**SDR9C7 – Short-chain dehydrogenase/reductase family 9C member 7 in Homo sapiens**

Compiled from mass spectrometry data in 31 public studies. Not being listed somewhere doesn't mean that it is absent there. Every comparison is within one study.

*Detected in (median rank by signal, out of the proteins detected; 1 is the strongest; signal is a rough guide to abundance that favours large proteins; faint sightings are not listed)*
  stratum corneum  rank 240 of 3500 (1 study)
  arterial media  rank 190 of 670 (1 study)
  tubulointerstitium  rank 380 of 1300 (1 study)
  epidermis  rank 340 of 1000 (3 studies, 220 to 950)
  alveoli  rank 410 of 1400 (1 study)
  epithelium overlying fibroblastic foci  rank 620 of 2500 (1 study)
  intracranial artery  rank 260 of 420 (1 study)
  small airway  rank 900 of 2600 (1 study)
  organotypic epidermis  rank 1600 of 6700 (1 study)
  skin organoid epidermis  rank 1800 of 7100 (1 study)
  transplanted colon organoids  rank 1900 of 6700 (1 study)
  CHP-212 cells  rank 1000 of 1900 (1 study)
  honeycomb cyst airway  rank 1500 of 3500 (1 study)
  fibroblastic foci  rank 1300 of 2700 (1 study)
  skin  rank 1500 of 3300 (8 studies, middle half 460 to 2400)
  epidermis of skin equivalent  rank 1800 of 3700 (1 study)
  colon goblet cells  rank 2800 of 6800 (1 study)
  kidney tubules  rank 2800 of 5000 (1 study)
  granulosa cells  rank 3500 of 5700 (1 study)
  esophagus  rank 3700 of 6000 (1 study)
  colon organoids  rank 4700 of 7500 (1 study)
  head and neck squamous cell carcinoma tumor  rank 5300 of 9200 (1 study)
  melanoma  rank 4800 of 7300 (1 study)

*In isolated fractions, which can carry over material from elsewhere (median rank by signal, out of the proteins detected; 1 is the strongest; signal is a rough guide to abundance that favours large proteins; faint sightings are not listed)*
  colorectal cancer organoids, culture medium  rank 1100 of 3700 (1 study)

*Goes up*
  pan-cytokeratin-positive keratinocytes laser-microdissected from FFPE skin biopsies of people; toxic epidermal necrolysis vs healthy skin: quantified only in TEN (n=5)
  skin tape strips from adults with moderate-to-severe atopic dermatitis, abrocitinib arm; abrocitinib 4 weeks vs before treatment, lesional skin: 2.1-fold (n=11)

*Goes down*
  human SW620 colorectal adenocarcinoma cells vs human SW480 colorectal adenocarcinoma cells; SW620 vs SW480 cells: 1.7-fold (n=3)
  tissue-engineered human veins; reconditioning with whole blood vs decellularized: 1.3-fold (n=15)

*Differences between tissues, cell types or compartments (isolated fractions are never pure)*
  Homo sapiens A549 cells; late vs early endosomes, infected without amphotericin B: 1.9-fold higher (n=3)
  archival FFPE triple-negative breast cancer tissue, laser-microdissected cellular neighborhoods; immune-enriched vs tumor-enriched cellular neighborhood: 3.2-fold higher (n=4)
  laser-capture microdissected formalin-fixed lung tissue from humans; fibroblastic foci vs IPF alveoli: 4.1-fold lower (n=12)